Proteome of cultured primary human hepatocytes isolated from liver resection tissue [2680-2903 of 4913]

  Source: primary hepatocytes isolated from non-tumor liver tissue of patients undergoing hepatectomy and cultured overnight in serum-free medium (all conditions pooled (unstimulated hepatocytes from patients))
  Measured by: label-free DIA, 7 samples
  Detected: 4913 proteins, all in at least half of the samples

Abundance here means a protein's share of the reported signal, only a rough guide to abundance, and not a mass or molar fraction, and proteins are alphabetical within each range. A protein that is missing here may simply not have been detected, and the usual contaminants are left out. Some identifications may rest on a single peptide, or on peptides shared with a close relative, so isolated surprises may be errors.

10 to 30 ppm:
Gene name,Protein name
AAMDC,Mth938 domain-containing protein
AAMP,Angio-associated migratory cell protein
ABCF2,ATP-binding cassette sub-family F member 2
ABLIM1,Actin-binding LIM protein 1
ACAD10,Acyl-CoA dehydrogenase family member 10
ACTR10,Actin-related protein 10
AKT2,RAC-beta serine/threonine-protein kinase
ALG9,"Alpha-1,2-mannosyltransferase ALG9"
ANKFY1,Rabankyrin-5
AP3B1,AP-3 complex subunit beta-1
AP3M1,AP-3 complex subunit mu-1
AP3S1,AP-3 complex subunit sigma-1
ARFIP1,Arfaptin-1
ARGLU1,Arginine and glutamate-rich protein 1
ARMCX3,Armadillo repeat-containing X-linked protein 3
ARPP19,cAMP-regulated phosphoprotein 19
AS3MT,Arsenite methyltransferase
ATAD3B,ATPase family AAA domain-containing protein 3B
ATP5MJ,"ATP synthase F(0) complex subunit j, mitochondrial"
ATP6V1C1,V-type proton ATPase subunit C 1
ATXN10,Ataxin-10
BSDC1,BSD domain-containing protein 1
BTF3L4,Transcription factor BTF3 homolog 4
CAB39,Calcium-binding protein 39
CAD,Multifunctional protein CAD
CCDC12,Coiled-coil domain-containing protein 12
CD276,CD276 antigen
CDC34,Ubiquitin-conjugating enzyme E2 R1
CDC5L,Cell division cycle 5-like protein
CDNF,Cerebral dopamine neurotrophic factor
CDS2,Phosphatidate cytidylyltransferase 2
CHCHD7,Coiled-coil-helix-coiled-coil-helix domain-containing protein 7
CHID1,Chitinase domain-containing protein 1
CHMP1B,Charged multivesicular body protein 1b
CHMP6,Charged multivesicular body protein 6
CIAO2B,Cytosolic iron-sulfur assembly component 2B
CLC,Galectin-10
COMMD10,COMM domain-containing protein 10
COPZ2,Coatomer subunit zeta-2
CPD,Carboxypeptidase D
CPN2,Carboxypeptidase N subunit 2
CPSF7,Cleavage and polyadenylation specificity factor subunit 7
CTSC,Dipeptidyl peptidase 1
CYB561D2,Transmembrane reductase CYB561D2
CYP4F11,Cytochrome P450 4F11
CYP4F12,Cytochrome P450 4F12
CYP7B1,Cytochrome P450 7B1
CYRIB,CYFIP-related Rac1 interactor B
DCTN4,Dynactin subunit 4
DCUN1D5,DCN1-like protein 5
DDX18,ATP-dependent RNA helicase DDX18
DDX42,ATP-dependent RNA helicase DDX42
DENND10P1/DENND10,Putative DENN domain-containing protein 10 B
DHRSX,Polyprenol dehydrogenase
DKC1,H/ACA ribonucleoprotein complex subunit DKC1
DNAJC25,DnaJ homolog subfamily C member 25
DR1,Protein Dr1
EMC8,ER membrane protein complex subunit 8
EMG1,Ribosomal RNA small subunit methyltransferase NEP1
ENOSF1,Mitochondrial enolase superfamily member 1
EPS15,Epidermal growth factor receptor substrate 15
EXOC3L4,Exocyst complex component 3-like protein 4
EXOSC6,Exosome complex component MTR3
F5,Coagulation factor V
F9,Coagulation factor IX
FAM107B,Protein FAM107B
FAM114A2,Protein FAM114A2
FAM3C,Protein FAM3C
FAM98B,Protein FAM98B
FAS,Tumor necrosis factor receptor superfamily member 6
FCSK,L-fucose kinase
FNTA,Protein farnesyltransferase/geranylgeranyltransferase type-1 subunit alpha
FOXRED1,FAD-dependent oxidoreductase domain-containing protein 1
GAS2,Growth arrest-specific protein 2
GCA,Grancalcin
GFER,FAD-linked sulfhydryl oxidase ALR
GJB1,Gap junction beta-1 protein
GLTPD2,Glycolipid transfer protein domain-containing protein 2
GNA13,Guanine nucleotide-binding protein subunit alpha-13
GPD2,"Glycerol-3-phosphate dehydrogenase, mitochondrial"
GPR89A/GPR89B,Golgi pH regulator A
GYS1,"Glycogen [starch] synthase, muscle"
H7C417,CRAL-TRIO domain-containing protein
HAT1,Histone acetyltransferase type B catalytic subunit
HLA-DRB1,"HLA class II histocompatibility antigen, DRB1 beta chain"
HLA-F,"HLA class I histocompatibility antigen, alpha chain F"
HSD17B14,17-beta-hydroxysteroid dehydrogenase 14
IGSF8,Immunoglobulin superfamily member 8
IPO4,Importin-4
IQGAP1,Ras GTPase-activating-like protein IQGAP1
ISCU,Iron-sulfur cluster assembly enzyme ISCU
JAK1,Tyrosine-protein kinase JAK1
JTB,Protein JTB
KDM4B,Lysine-specific demethylase 4B
KPNA1,Importin subunit alpha-5
L3HYPDH,Trans-3-hydroxy-L-proline dehydratase
LARP4,La-related protein 4
LEMD2,LEM domain-containing protein 2
LMF1,Lipase maturation factor 1
LRRK1,Leucine-rich repeat serine/threonine-protein kinase 1
LSM5,U6 snRNA-associated Sm-like protein LSm5
LYRM7,Complex III assembly factor LYRM7
MAGOH,Protein mago nashi homolog
MAPK3,Mitogen-activated protein kinase 3
ME1,NADP-dependent malic enzyme
METTL26,Methyltransferase-like 26
MFF,Mitochondrial fission factor
MLXIPL,Carbohydrate-responsive element-binding protein
MMGT1,ER membrane protein complex subunit 5
MMP9,Matrix metalloproteinase-9
MRPL21,Large ribosomal subunit protein bL21m
MRPL37,Large ribosomal subunit protein mL37
MRPL39,Large ribosomal subunit protein mL39
MRPL40,Large ribosomal subunit protein mL40
MRPL43,Large ribosomal subunit protein mL43
MRPL44,Large ribosomal subunit protein mL44
MRPL9,Large ribosomal subunit protein bL9m
MRPS24,Small ribosomal subunit protein uS3m
MRPS33,Small ribosomal subunit protein mS33
MRPS6,Small ribosomal subunit protein bS6m
MT-ND1,NADH-ubiquinone oxidoreductase chain 1
MT-ND4,NADH-ubiquinone oxidoreductase chain 4
MT1G,Metallothionein
NAT1,Arylamine N-acetyltransferase 1
NECTIN2,Nectin-2
NEDD4L,E3 ubiquitin-protein ligase NEDD4-like
NFIA,Nuclear factor 1 A-type
NHLRC2,NHL repeat-containing protein 2
NMNAT1,Nicotinamide/nicotinic acid mononucleotide adenylyltransferase 1
NUBPL,Iron-sulfur cluster transfer protein NUBPL
NUDT7,Peroxisomal coenzyme A diphosphatase NUDT7
NUP210,Nuclear pore membrane glycoprotein 210
NUP54,Nucleoporin p54
OAS2,2'-5'-oligoadenylate synthase 2
OASL,2'-5'-oligoadenylate synthase-like protein
PAF1,RNA polymerase II-associated factor 1 homolog
PAFAH1B3,Platelet-activating factor acetylhydrolase IB subunit alpha1
PARP12,Protein mono-ADP-ribosyltransferase PARP12
PDCD10,Programmed cell death protein 10
PHF5A,PHD finger-like domain-containing protein 5A
PKP2,Plakophilin-2
PLAA,Phospholipase A-2-activating protein
PLRG1,Pleiotropic regulator 1
PML,Protein PML
PNO1,RNA-binding protein PNO1
POGLUT1,Protein O-glucosyltransferase 1
POGLUT3,Protein O-glucosyltransferase 3
PPP1R12A,Protein phosphatase 1 regulatory subunit 12A
PPP4C,Serine/threonine-protein phosphatase 4 catalytic subunit
PPT1,Palmitoyl-protein thioesterase 1
PRKAB1,5'-AMP-activated protein kinase subunit beta-1
PRPF40A,Pre-mRNA-processing factor 40 homolog A
PSME3,Proteasome activator complex subunit 3
PTCD3,Small ribosomal subunit protein mS39
PTTG1IP,Pituitary tumor-transforming gene 1 protein-interacting protein
PURB,Transcriptional regulator protein Pur-beta
RAB17,Ras-related protein Rab-17
RAB27A,Ras-related protein Rab-27A
RAB35,Ras-related protein Rab-35
RAB4A,Ras-related protein Rab-4A
RALA,Ras-related protein Ral-A
RANBP3,Ran-binding protein 3
RAP1GDS1,Rap1 GTPase-GDP dissociation stimulator 1
RBBP7,Histone-binding protein RBBP7
RDH5,Retinol dehydrogenase 5
RECQL,ATP-dependent DNA helicase Q1
RFT1,Man(5)GlcNAc(2)-PP-dolichol translocation protein RFT1
RFTN1,Raftlin
RIC8A,Chaperone Ric-8A
RIPK1,Receptor-interacting serine/threonine-protein kinase 1
RNF170,E3 ubiquitin-protein ligase RNF170
RPA2,Replication protein A 32 kDa subunit
RPE,Ribulose-phosphate 3-epimerase
S100A13,Protein S100-A13
SDHC,"Succinate dehydrogenase cytochrome b560 subunit, mitochondrial"
SELENOF,Selenoprotein F
SEPTIN6,Septin-6
SERPINF1,Pigment epithelium-derived factor
SETD7,Histone-lysine N-methyltransferase SETD7
SKIC2,Superkiller complex protein 2
SKIC3,Superkiller complex protein 3
SLC26A1,Sulfate anion transporter 1
SLC35F6,Solute carrier family 35 member F6
SMAP1,Stromal membrane-associated protein 1
SNRNP40,U5 small nuclear ribonucleoprotein 40 kDa protein
SNRPC,U1 small nuclear ribonucleoprotein C
SNX17,Sorting nexin-17
SP100,Nuclear autoantigen Sp-100
STAM2,Signal transducing adapter molecule 2
STX4,Syntaxin-4
SUPT4H1,Transcription elongation factor SPT4
TAP1,Antigen peptide transporter 1
TGOLN2,Trans-Golgi network integral membrane protein 2
TIMM29,Mitochondrial import inner membrane translocase subunit Tim29
TMEM126B,"Complex I assembly factor TMEM126B, mitochondrial"
TMEM160,Transmembrane protein 160
TMEM176B,Transmembrane protein 176B
TMEM214,Transmembrane protein 214
TMEM223,Transmembrane protein 223
TMEM41B,Transmembrane protein 41B
TMEM63A,Mechanosensitive cation channel TMEM63A
TMOD1,Tropomodulin-1
TMUB1,Transmembrane and ubiquitin-like domain-containing protein 1
TOR1A,Torsin-1A
TP53RK,EKC/KEOPS complex subunit TP53RK
TRABD,TraB domain-containing protein
TRMT112,Multifunctional methyltransferase subunit TRM112-like protein
TSNAX,Translin-associated protein X
TTN,Titin
UBA3,NEDD8-activating enzyme E1 catalytic subunit
UBE2I,SUMO-conjugating enzyme UBC9
UBE2L6,Ubiquitin/ISG15-conjugating enzyme E2 L6
UBFD1,Ubiquitin domain-containing protein UBFD1
UBR4,E3 ubiquitin-protein ligase UBR4
UGT3A1,UDP-glucuronosyltransferase 3A1
UQCC2,Ubiquinol-cytochrome c reductase complex assembly factor 2
VAMP8,Vesicle-associated membrane protein 8
VPS4A,Vacuolar protein sorting-associated protein 4A
WASF2,Actin-binding protein WASF2
WASHC2C/WASHC2A,WASH complex subunit 2C
WDR45,WD repeat domain phosphoinositide-interacting protein 4
YAP1,Transcriptional coactivator YAP1
YTHDF3,YTH domain-containing family protein 3
ZFPL1,Zinc finger protein-like 1